PPP4R1L (Protein phosphatase 4 regulatory subunit 1 like (pseudo), Gallus gallus [E1BTJ9]

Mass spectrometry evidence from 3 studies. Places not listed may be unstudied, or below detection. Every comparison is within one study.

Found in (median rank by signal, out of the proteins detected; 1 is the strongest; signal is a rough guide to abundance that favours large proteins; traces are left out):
DT40 cells [#2600 of 6100 (1 study)]
brain [#3500 of 6300 (1 study)]
midbrain [#3900 of 5800 (1 study)]